# Phosphatidylethanolamine, phosphatidylinositol and phosphatidylglycerol species in human esophageal adenocarcinoma versus normal esophagus biopsies

Biopsies of esophageal adenocarcinoma and of healthy normal esophagus were collected from patients. The tumour develops from Barrett's esophagus, a metaplasia in which the squamous lining becomes columnar, intestine-like glandular tissue. Lipids extracted from the whole biopsy were measured by targeted HILIC LC-MS in negative ion mode, covering diacyl and ether-linked phosphatidylethanolamines (PE), phosphatidylinositols (PI) and phosphatidylglycerols (PG).

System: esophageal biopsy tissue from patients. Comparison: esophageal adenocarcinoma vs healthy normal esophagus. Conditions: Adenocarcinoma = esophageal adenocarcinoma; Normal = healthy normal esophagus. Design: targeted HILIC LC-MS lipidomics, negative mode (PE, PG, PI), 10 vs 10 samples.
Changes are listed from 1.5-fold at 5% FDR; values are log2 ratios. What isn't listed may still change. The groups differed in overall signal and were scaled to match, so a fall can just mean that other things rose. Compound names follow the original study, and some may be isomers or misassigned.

Of 79 compounds tested, 13 were higher and 19 lower in “Adenocarcinoma” than in “Normal”.

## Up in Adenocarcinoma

| metabolite | log2 ratio | same direction in |
| --- | --- | --- |
| PG 18:2/18:2 | +3.1 | 10/10 |
| PE 36:4 | +1.6 | 10/10 |
| PE 38:5 | +1.5 | 10/10 |
| PE O-40:4 or PE P-40:3 | +1.4 | 10/10 |
| PE 36:3 | +1.3 | 9/10 |
| PE 38:4 | +1.3 | 10/10 |
| PI 38:3 | +1.2 | 10/10 |
| PE 38:1 | +1.0 | 8/10 |
| PI 38:4 | +1.0 | 10/10 |
| PG 20:4_16:0 | +0.8 | 10/10 |
| PG 20:4_18:2 | +0.7 | 8/10 |
| PG 18:2_18:1 | +0.7 | 10/10 |
| PE O-40:5 or PE P-40:4 | +0.6 | 10/10 |

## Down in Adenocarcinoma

| metabolite | log2 ratio | same direction in |
| --- | --- | --- |
| PE O-32:1 or PE P-32:0 | -2.8 | 10/10 |
| PE 32:1 | -2.6 | 10/10 |
| PG 16:1_16:0 | -2.5 | 10/10 |
| PI 32:1 | -2.5 | 10/10 |
| PI 32:2 | -2.5 | 10/10 |
| PE O-34:3 or PE P-34:2 | -2.3 | 10/10 |
| PE 32:2 | -2.0 | 10/10 |
| PG 18:1_18:0 | -1.9 | 10/10 |
| PG 18:0/18:0 | -1.9 | 10/10 |
| PE O-32:0 | -1.7 | 10/10 |
| PE O-34:2 or PE P-34:1 | -1.7 | 10/10 |
| PE O-34:1 or PE P-34:0 | -1.3 | 10/10 |
| PE 32:0 | -1.2 | 10/10 |
| PG 18:2_16:1 | -1.0 | 9/10 |
| PG 18:1_16:1 | -1.0 | 9/10 |
| PG 18:2_18:0 | -0.9 | 10/10 |
| PI 34:2 | -0.9 | 8/10 |
| PE O-36:4 or PE P-36:3 | -0.9 | 8/10 |
| PI 38:1 | -0.8 | 9/10 |

Diacyl PE and PI species with 36 or 38 carbons and three to five double bonds, such as PE 36:4, PE 38:5 and PI 38:4, are higher in tumours. Species with 32 carbons in total, including PE 32:1, PI 32:1, PI 32:2 and ether-linked PE O-32, are lower. Because a glandular tumour is compared with squamous epithelium, some of these differences reflect a change in tissue type.